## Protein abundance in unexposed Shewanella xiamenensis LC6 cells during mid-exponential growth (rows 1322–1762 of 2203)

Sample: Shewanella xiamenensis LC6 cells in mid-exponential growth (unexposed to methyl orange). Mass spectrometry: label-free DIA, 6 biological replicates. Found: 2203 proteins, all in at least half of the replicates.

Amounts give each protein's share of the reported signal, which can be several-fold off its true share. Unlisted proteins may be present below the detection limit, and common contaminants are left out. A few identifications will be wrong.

| Id | Amount (ppm) | Detected in |
| --- | --- | --- |
| yehS | 29 | 6/6 |
| fdnI | 29 | 6/6 |
| fabF | 29 | 6/6 |
| rfaF | 29 | 6/6 |
| ansA | 29 | 5/6 |
| parA | 29 | 6/6 |
| pdxA | 29 | 6/6 |
| flaA1 | 29 | 6/6 |
| fliT | 29 | 6/6 |
| metF | 29 | 6/6 |
| PLJEAF_03798 | 29 | 6/6 |
| nfuA | 29 | 6/6 |
| recN | 29 | 6/6 |
| hslV | 29 | 5/6 |
| ppx | 29 | 6/6 |
| djlA | 29 | 6/6 |
| PLJEAF_03181 | 29 | 6/6 |
| hslO | 29 | 6/6 |
| mshE | 28 | 6/6 |
| pseC | 28 | 6/6 |
| flgO | 28 | 6/6 |
| PLJEAF_03733 | 28 | 5/6 |
| zapA | 28 | 6/6 |
| PLJEAF_02728 | 28 | 5/6 |
| atcA | 28 | 6/6 |
| smrA | 28 | 6/6 |
| cmoB | 28 | 6/6 |
| pncC | 28 | 6/6 |
| fre | 28 | 6/6 |
| nqrB | 28 | 5/6 |
| murF | 28 | 6/6 |
| pilW | 28 | 6/6 |
| paaY | 28 | 5/6 |
| PLJEAF_01002 | 27 | 5/6 |
| PLJEAF_04235 | 27 | 6/6 |
| rffA | 27 | 6/6 |
| mfd | 27 | 6/6 |
| hipA | 27 | 5/6 |
| oleA | 27 | 6/6 |
| purT | 27 | 6/6 |
| lexA | 27 | 6/6 |
| PLJEAF_01040 | 27 | 5/6 |
| nhaP | 27 | 4/6 |
| rsmI | 27 | 6/6 |
| PLJEAF_02557 | 27 | 6/6 |
| pabB | 27 | 6/6 |
| sufE | 27 | 6/6 |
| gspB | 26 | 6/6 |
| PLJEAF_03657 | 26 | 6/6 |
| PLJEAF_01834 | 26 | 5/6 |
| mutL | 26 | 5/6 |
| rsuA | 26 | 6/6 |
| prpF | 26 | 6/6 |
| PLJEAF_02415 | 26 | 6/6 |
| PLJEAF_04328 | 26 | 5/6 |
| slyB | 26 | 6/6 |
| metE | 26 | 6/6 |
| hpf | 26 | 6/6 |
| PLJEAF_00745 | 26 | 5/6 |
| prpC | 26 | 6/6 |
| rep | 26 | 6/6 |
| murE | 26 | 6/6 |
| slyD | 25 | 4/6 |
| mnmE | 25 | 6/6 |
| pilB | 25 | 6/6 |
| PLJEAF_05115 | 25 | 5/6 |
| staA | 25 | 6/6 |
| hxpB | 25 | 6/6 |
| tolQ | 25 | 6/6 |
| thrB | 25 | 6/6 |
| pleD | 25 | 6/6 |
| PLJEAF_03990 | 25 | 6/6 |
| flgP | 25 | 5/6 |
| hemY | 25 | 6/6 |
| PLJEAF_03521 | 25 | 6/6 |
| PLJEAF_00748 | 25 | 6/6 |
| hlyD | 24 | 5/6 |
| PLJEAF_00735 | 24 | 6/6 |
| PLJEAF_02847 | 24 | 6/6 |
| gph | 24 | 6/6 |
| PLJEAF_02826 | 24 | 6/6 |
| PLJEAF_02925 | 24 | 6/6 |
| cysA1 | 24 | 6/6 |
| hDGYP | 24 | 6/6 |
| flgL | 24 | 5/6 |
| murC | 24 | 6/6 |
| oleC | 24 | 6/6 |
| PLJEAF_03939 | 24 | 6/6 |
| trpF | 24 | 6/6 |
| PLJEAF_03561 | 24 | 6/6 |
| PLJEAF_03769 | 24 | 6/6 |
| flhA | 24 | 6/6 |
| tpm | 24 | 6/6 |
| gorA | 23 | 6/6 |
| macA | 23 | 6/6 |
| PLJEAF_04127 | 23 | 6/6 |
| gAF | 23 | 5/6 |
| PLJEAF_04075 | 23 | 5/6 |
| ampD | 23 | 6/6 |
| gltB | 23 | 6/6 |
| PLJEAF_01092 | 23 | 6/6 |
| yigA | 23 | 3/6 |
| PLJEAF_00865 | 23 | 4/6 |
| PLJEAF_00282 | 23 | 6/6 |
| ppk1 | 23 | 6/6 |
| hmoA | 23 | 6/6 |
| flaG | 23 | 5/6 |
| pgpA | 23 | 4/6 |
| traC | 23 | 6/6 |
| PLJEAF_03344 | 23 | 6/6 |
| PLJEAF_02935 | 23 | 6/6 |
| terB2 | 23 | 6/6 |
| PLJEAF_04192 | 23 | 6/6 |
| lpxK | 23 | 6/6 |
| speB | 23 | 5/6 |
| PLJEAF_02598 | 23 | 6/6 |
| zipA | 22 | 6/6 |
| PLJEAF_02321 | 22 | 6/6 |
| PLJEAF_01645 | 22 | 6/6 |
| PLJEAF_04332 | 22 | 6/6 |
| creD | 22 | 4/6 |
| nusB | 22 | 6/6 |
| aroGA | 22 | 6/6 |
| recQ | 22 | 6/6 |
| cysH | 22 | 6/6 |
| silA | 22 | 6/6 |
| acyC | 22 | 6/6 |
| PLJEAF_00589 | 22 | 5/6 |
| rlmG | 22 | 6/6 |
| ftsN | 22 | 6/6 |
| ybfE | 22 | 6/6 |
| PLJEAF_03204 | 21 | 5/6 |
| tdk | 21 | 6/6 |
| yceI | 21 | 6/6 |
| yqiK | 21 | 4/6 |
| nnr2 | 21 | 6/6 |
| minC | 21 | 6/6 |
| apaH | 21 | 6/6 |
| PLJEAF_02322 | 21 | 6/6 |
| argB | 21 | 6/6 |
| PLJEAF_03058 | 21 | 6/6 |
| yaeQ | 21 | 6/6 |
| PLJEAF_04260 | 21 | 6/6 |
| PLJEAF_03249 | 21 | 5/6 |
| cobT | 21 | 6/6 |
| mshG | 21 | 6/6 |
| PLJEAF_01104 | 21 | 6/6 |
| PLJEAF_01426 | 21 | 6/6 |
| PLJEAF_04230 | 21 | 6/6 |
| dapB | 21 | 6/6 |
| wcaG | 21 | 5/6 |
| cymA | 21 | 6/6 |
| rnpA | 21 | 6/6 |
| uspE | 20 | 6/6 |
| PLJEAF_01208 | 20 | 5/6 |
| tatD | 20 | 5/6 |
| metJ | 20 | 6/6 |
| rseC | 20 | 6/6 |
| aF2118 | 20 | 5/6 |
| wbbJ | 20 | 4/6 |
| earP | 20 | 5/6 |
| sstT | 20 | 6/6 |
| argE | 20 | 6/6 |
| PLJEAF_01086 | 20 | 6/6 |
| rfaH | 20 | 6/6 |
| lptD | 20 | 6/6 |
| fabA | 20 | 6/6 |
| ubiU | 20 | 6/6 |
| ybaK | 20 | 5/6 |
| yesN | 20 | 4/6 |
| PLJEAF_02114 | 20 | 6/6 |
| infA | 20 | 5/6 |
| lysC | 20 | 6/6 |
| folX | 20 | 6/6 |
| cysG | 20 | 6/6 |
| ptsP | 20 | 6/6 |
| torD | 19 | 6/6 |
| xkdP | 19 | 6/6 |
| PLJEAF_03043 | 19 | 6/6 |
| pyrD | 19 | 6/6 |
| PLJEAF_01408 | 19 | 6/6 |
| gspN | 19 | 6/6 |
| PLJEAF_00499 | 19 | 6/6 |
| fliK | 19 | 5/6 |
| PLJEAF_04025 | 19 | 6/6 |
| PLJEAF_01561 | 19 | 5/6 |
| csrD | 19 | 6/6 |
| PLJEAF_03843 | 19 | 5/6 |
| PLJEAF_03169 | 19 | 6/6 |
| yajG | 19 | 6/6 |
| PLJEAF_01461 | 19 | 6/6 |
| dctD | 19 | 6/6 |
| recG | 19 | 5/6 |
| sohB | 19 | 6/6 |
| potA | 19 | 6/6 |
| lldP | 18 | 3/6 |
| PLJEAF_01505 | 18 | 6/6 |
| hPtr | 18 | 5/6 |
| PLJEAF_00052 | 18 | 6/6 |
| PLJEAF_00842 | 18 | 6/6 |
| PLJEAF_00410 | 18 | 5/6 |
| ppnN | 18 | 6/6 |
| mobI | 18 | 6/6 |
| fixB | 18 | 6/6 |
| norR | 18 | 5/6 |
| PLJEAF_00626 | 18 | 6/6 |
| PLJEAF_04414 | 18 | 6/6 |
| fapA | 18 | 5/6 |
| tsdA | 18 | 6/6 |
| PLJEAF_01306 | 18 | 6/6 |
| mscK | 18 | 6/6 |
| cFF1 | 18 | 6/6 |
| PLJEAF_01422 | 18 | 6/6 |
| PLJEAF_02155 | 18 | 3/6 |
| PLJEAF_04135 | 18 | 6/6 |
| ccmC | 18 | 5/6 |
| recC | 17 | 6/6 |
| PLJEAF_00867 | 17 | 5/6 |
| rlmK | 17 | 5/6 |
| atpB | 17 | 5/6 |
| xseB | 17 | 5/6 |
| yhaK | 17 | 6/6 |
| mshJ | 17 | 6/6 |
| hflD | 17 | 6/6 |
| PLJEAF_00129 | 17 | 6/6 |
| rIO1 | 17 | 6/6 |
| PLJEAF_00934 | 17 | 5/6 |
| PLJEAF_00944 | 17 | 6/6 |
| rfbD | 17 | 6/6 |
| menH | 17 | 6/6 |
| gppA | 17 | 5/6 |
| ptsN | 17 | 6/6 |
| rsmE | 17 | 6/6 |
| smpB | 17 | 6/6 |
| ycfP | 16 | 6/6 |
| PLJEAF_03543 | 16 | 5/6 |
| bioA | 16 | 6/6 |
| PLJEAF_04596 | 16 | 6/6 |
| ySH1 | 16 | 6/6 |
| ybaY | 16 | 6/6 |
| PLJEAF_00967 | 16 | 5/6 |
| ilvA | 16 | 5/6 |
| kdsC | 16 | 6/6 |
| ubiH | 16 | 6/6 |
| hinT | 16 | 6/6 |
| PLJEAF_03461 | 16 | 6/6 |
| PLJEAF_01904 | 16 | 6/6 |
| flgN | 16 | 6/6 |
| PLJEAF_00608 | 16 | 5/6 |
| PLJEAF_04214 | 16 | 5/6 |
| mads1 | 16 | 6/6 |
| PLJEAF_03206 | 16 | 6/6 |
| mshQ | 16 | 6/6 |
| PLJEAF_00740 | 15 | 5/6 |
| yhiN | 15 | 6/6 |
| fAA1 | 15 | 6/6 |
| PLJEAF_04484 | 15 | 6/6 |
| PLJEAF_03430 | 15 | 6/6 |
| kynU | 15 | 6/6 |
| xerD | 15 | 5/6 |
| ydcH | 15 | 6/6 |
| oapA | 15 | 6/6 |
| PLJEAF_05105 | 15 | 6/6 |
| tadA | 15 | 6/6 |
| PLJEAF_05065 | 15 | 6/6 |
| hemW | 15 | 6/6 |
| PLJEAF_00384 | 15 | 5/6 |
| PLJEAF_01735 | 15 | 6/6 |
| acrR | 15 | 6/6 |
| dnaX | 15 | 6/6 |
| yggX | 15 | 6/6 |
| mlaC | 15 | 6/6 |
| metB | 15 | 5/6 |
| PLJEAF_01151 | 15 | 6/6 |
| menC | 15 | 5/6 |
| ilvN | 14 | 5/6 |
| lgt | 14 | 5/6 |
| PLJEAF_05184 | 14 | 6/6 |
| PLJEAF_04047 | 14 | 6/6 |
| yjbI | 14 | 6/6 |
| silC | 14 | 6/6 |
| tnpC | 14 | 5/6 |
| PLJEAF_01519 | 14 | 6/6 |
| pstC | 14 | 5/6 |
| glmR | 14 | 6/6 |
| PLJEAF_03177 | 14 | 6/6 |
| PLJEAF_02505 | 14 | 6/6 |
| PLJEAF_02720 | 14 | 5/6 |
| PLJEAF_00101 | 14 | 6/6 |
| hslJ | 14 | 6/6 |
| xRE | 14 | 6/6 |
| moeA | 14 | 6/6 |
| mhpD | 14 | 6/6 |
| PLJEAF_04270 | 14 | 6/6 |
| PLJEAF_02069 | 14 | 5/6 |
| azu | 14 | 5/6 |
| gCD1 | 14 | 6/6 |
| hyaA | 14 | 6/6 |
| PLJEAF_01153 | 14 | 6/6 |
| scpA | 14 | 5/6 |
| ftsX | 14 | 4/6 |
| recF | 14 | 6/6 |
| fabG2 | 14 | 6/6 |
| PLJEAF_02396 | 13 | 5/6 |
| prkA | 13 | 6/6 |
| PLJEAF_03462 | 13 | 5/6 |
| PLJEAF_05113 | 13 | 5/6 |
| yiiM | 13 | 6/6 |
| PLJEAF_03775 | 13 | 6/6 |
| srkA | 13 | 6/6 |
| ftsI | 13 | 6/6 |
| PLJEAF_03187 | 13 | 5/6 |
| flgF | 13 | 6/6 |
| yjjU | 13 | 5/6 |
| ftsB | 13 | 6/6 |
| PLJEAF_03200 | 13 | 6/6 |
| PLJEAF_05165 | 13 | 5/6 |
| czcA | 13 | 6/6 |
| priA | 13 | 6/6 |
| PLJEAF_03172 | 13 | 5/6 |
| fimV | 13 | 6/6 |
| PLJEAF_01954 | 13 | 6/6 |
| napB | 13 | 5/6 |
| tyrA | 13 | 5/6 |
| pilE | 13 | 6/6 |
| PLJEAF_01321 | 13 | 4/6 |
| glnL | 12 | 6/6 |
| envZ | 12 | 6/6 |
| rarA | 12 | 6/6 |
| PLJEAF_00298 | 12 | 5/6 |
| hmgR | 12 | 5/6 |
| mlaA | 12 | 6/6 |
| arsC | 12 | 6/6 |
| PLJEAF_00426 | 12 | 6/6 |
| PLJEAF_00073 | 12 | 5/6 |
| PLJEAF_02590 | 12 | 3/6 |
| PLJEAF_01460 | 12 | 6/6 |
| PLJEAF_02712 | 12 | 6/6 |
| PLJEAF_03985 | 12 | 6/6 |
| sSL2 | 12 | 3/6 |
| hisA | 12 | 6/6 |
| PLJEAF_03814 | 12 | 4/6 |
| fdhE | 12 | 6/6 |
| PLJEAF_03721 | 12 | 6/6 |
| fiu | 12 | 4/6 |
| ohrA | 12 | 5/6 |
| clpS | 12 | 6/6 |
| PLJEAF_02838 | 12 | 5/6 |
| PLJEAF_00844 | 12 | 5/6 |
| def | 12 | 5/6 |
| pomA | 12 | 6/6 |
| PLJEAF_03233 | 11 | 5/6 |
| PLJEAF_05162 | 11 | 6/6 |
| ybeD | 11 | 5/6 |
| uspA | 11 | 5/6 |
| gspI | 11 | 6/6 |
| batD | 11 | 6/6 |
| mrdA | 11 | 6/6 |
| PLJEAF_02354 | 11 | 5/6 |
| PLJEAF_00071 | 11 | 4/6 |
| PLJEAF_04386 | 11 | 6/6 |
| yciI | 11 | 5/6 |
| yhdP | 11 | 5/6 |
| nlpC | 11 | 6/6 |
| ftsQ | 11 | 5/6 |
| lipA | 11 | 6/6 |
| PLJEAF_02394 | 11 | 6/6 |
| PLJEAF_04028 | 11 | 5/6 |
| PLJEAF_05084 | 11 | 5/6 |
| PLJEAF_03496 | 11 | 3/6 |
| pTR2 | 11 | 5/6 |
| mMP0362 | 11 | 6/6 |
| mlaB | 11 | 5/6 |
| queC | 11 | 5/6 |
| immA | 11 | 6/6 |
| ptr | 11 | 6/6 |
| argP | 11 | 6/6 |
| tusA | 11 | 5/6 |
| PLJEAF_01535 | 10 | 6/6 |
| PLJEAF_00869 | 10 | 5/6 |
| msrA | 10 | 5/6 |
| yheT | 10 | 4/6 |
| napG | 10 | 5/6 |
| PLJEAF_03312 | 10 | 6/6 |
| yjjB | 10 | 6/6 |
| dinG | 10 | 4/6 |
| rlpA | 10 | 6/6 |
| sapD | 10 | 5/6 |
| PLJEAF_01776 | 10 | 6/6 |
| csiV | 10 | 6/6 |
| PLJEAF_01344 | 10 | 5/6 |
| natB | 10 | 6/6 |
| queE | 10 | 6/6 |
| PLJEAF_02301 | 10 | 6/6 |
| PLJEAF_04129 | 10 | 5/6 |
| PLJEAF_00977 | 9.9 | 6/6 |
| glgC | 9.9 | 4/6 |
| queA | 9.9 | 6/6 |
| PLJEAF_02143 | 9.9 | 6/6 |
| PLJEAF_01528 | 9.8 | 6/6 |
| PLJEAF_03820 | 9.8 | 6/6 |
| fieF | 9.8 | 5/6 |
| PLJEAF_04577 | 9.8 | 6/6 |
| btsR | 9.8 | 5/6 |
| artM | 9.8 | 5/6 |
| PLJEAF_00143 | 9.8 | 5/6 |
| wD40 | 9.7 | 4/6 |
| lpoB | 9.7 | 6/6 |
| aes | 9.7 | 5/6 |
| PLJEAF_04359 | 9.5 | 6/6 |
| PLJEAF_03322 | 9.5 | 5/6 |
| ptsA | 9.5 | 5/6 |
| dusB | 9.4 | 5/6 |
| ruvA | 9.4 | 6/6 |
| ridA | 9.4 | 5/6 |
| dapF | 9.2 | 5/6 |
| yihA | 9.2 | 6/6 |
| hutX | 9.1 | 5/6 |
| PLJEAF_03718 | 9.1 | 6/6 |
| ampC | 9 | 5/6 |
| PLJEAF_03479 | 8.9 | 6/6 |
| mnmH | 8.9 | 4/6 |
| traG | 8.9 | 6/6 |
| rfaB | 8.8 | 6/6 |
| asnC | 8.8 | 6/6 |
| PLJEAF_04520 | 8.8 | 4/6 |
| batA | 8.8 | 6/6 |
| mltB | 8.7 | 5/6 |
| nupC | 8.7 | 5/6 |
| modE | 8.7 | 6/6 |
| PLJEAF_03600 | 8.7 | 6/6 |
| tesA | 8.7 | 5/6 |
| argC | 8.6 | 5/6 |
| PLJEAF_01255 | 8.6 | 5/6 |
| gluQRS | 8.5 | 5/6 |
| xseA | 8.5 | 6/6 |
| PLJEAF_03954 | 8.4 | 6/6 |
| PLJEAF_02284 | 8.4 | 6/6 |
| folC | 8.4 | 5/6 |
| PLJEAF_04113 | 8.3 | 3/6 |
| PLJEAF_04354 | 8.3 | 4/6 |